# Ferredoxin-dependent glutamate synthase 1, chloroplastic/mitochondrial (GLU1) in Arabidopsis thaliana [Q9ZNZ7]

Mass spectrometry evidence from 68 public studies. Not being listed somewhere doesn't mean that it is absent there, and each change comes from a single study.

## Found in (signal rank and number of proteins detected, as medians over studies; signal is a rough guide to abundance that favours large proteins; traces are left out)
• leaf epidermis (Arabidopsis thaliana with Fusarium graminearum)  rank 11 of 3600 (1 study)
• leaf epidermis  rank 12 of 3700 (1 study)
• seedling (Arabidopsis thaliana with Actinacidiphila cocklensis)  rank 41 of 2400 (1 study)
• seedling (Arabidopsis thaliana with Actinacidiphila bryophytorum)  rank 44 of 2400 (1 study)
• shoot  rank 63 of 4400 (5 studies, 30 to 240)
• whole plant  rank 76 of 4600 (5 studies, 17 to 1300)
• rosette  rank 61 of 2500 (5 studies, 10 to 140)
• seedling  rank 88 of 3800 (18 studies, middle half 41 to 150)
• leaf  rank 67 of 2100 (17 studies, middle half 34 to 110)
• root  rank 2100 of 5500 (4 studies, 460 to 3100)
• mature pollen  rank 2000 of 3700 (1 study)

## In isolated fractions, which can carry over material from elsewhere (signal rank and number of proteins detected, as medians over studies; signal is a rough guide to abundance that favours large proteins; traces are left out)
• cotyledon, soluble fraction  rank 4 of 1800 (1 study)
• leaf, ammonium sulfate fraction  rank 5 of 1300 (1 study)
• leaf, apoplastic fluid  rank 5 of 1300 (1 study)
• leaf apoplast, apoplastic fluid (Arabidopsis thaliana with Albugo laibachii)  rank 19 of 2000 (1 study)
• leaf, soluble fraction  rank 22 of 2000 (2 studies, 10 to 33)
• leaf, chloroplasts  rank 22 of 1400 (1 study)
• leaf apoplast, apoplastic fluid  rank 33 of 1400 (2 studies, 9 to 57)
• leaf apoplast, apoplastic fluid (Arabidopsis thaliana with Albugo candida)  rank 41 of 2000 (1 study)
• leaf, membranes  rank 89 of 2000 (2 studies, 82 to 96)
• leaf, cell wall  rank 160 of 2300 (1 study)
• chloroplasts  rank 220 of 3700 (1 study)
• leaf nuclei, nuclear extract  rank 240 of 1600 (1 study)
• rosette, apoplast  rank 180 of 820 (1 study)
• hypocotyl, membranes  rank 240 of 910 (1 study)
• inflorescence, nuclei-enriched extract  rank 590 of 3200 (1 study)
• shoot, thylakoids  rank 750 of 2600 (1 study)

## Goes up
• dry seeds of Arabidopsis thaliana | YFP-AFP2 overexpression vs dwa1 dwa2 double mutant, both in dwa1 dwa2 background | 51× (n=3)
• whole seedlings of Arabidopsis thaliana Col-0 grown 3 days in the dark | 24 h white light vs 0 h (etiolated) | 3.8× (n=3)
• whole seedlings of Arabidopsis thaliana Col-0 grown 3 days in the dark | 48 h white light vs 0 h (etiolated) | 6.9× (n=3)
• whole seedlings of Arabidopsis thaliana Col-0 grown 3 days in the dark | 72 h white light vs 0 h (etiolated) | 9.3× (n=3)
• whole seedlings of Arabidopsis thaliana Col-0 grown 3 days in the dark | 96 h white light vs 0 h (etiolated) | 9.3× (n=3)
• Arabidopsis thaliana cell suspension cultures | light-grown vs dark-grown | quantified only in light (n=4)

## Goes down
• 3-day-old Arabidopsis thaliana seedlings | bpg2 mutant with heterozygous uS10c deletion vs wild type | 1.7× (n=3)
• seedlings of Arabidopsis thaliana Col-0 | 150 mM NaCl for 2 days vs untreated, in Col-0 | 1.6× (n=3)
• 12-day-old Arabidopsis thaliana seedlings | snap33-1 mutant vs wild type | 1.7× (n=3)
• 6-day-old Arabidopsis thaliana Col-0 seedlings | lincomycin vs untreated, in Col-0 | 7.3× (n=3)
• 6-day-old Arabidopsis thaliana gun1-102 mutant seedlings | lincomycin vs untreated, in gun1-102 mutant | 8× (n=3)
• shoots of 14-day-old Arabidopsis thaliana seedlings grown on MS Gelzan plates | proUBQ10::sfGFP-MfnG (OMY-producing) vs wild type | 1.5× (n=3)
• Arabidopsis thaliana Col-0 plants | nitrogen starvation vs control with nitrogen | 2.1× (n=4)
• Arabidopsis thaliana plants | nitrogen starvation vs control with nitrogen, in atg5 knockout | 2.7× (n=4)
• Arabidopsis thaliana plants | nitrogen starvation vs control with nitrogen, in atg7 knockout | 2.7× (n=4)
• Arabidopsis thaliana plants | nitrogen starvation vs control with nitrogen, in atg8 nine-gene mutant | 2.3× (n=4)

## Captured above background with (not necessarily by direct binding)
• streptavidin pull-downs of biotinylated proteins from Arabidopsis thaliana seedlings | Turbo-FMT pull-down vs Turbo-YFP pull-down | quantified only in Turbo-FMT (n=3)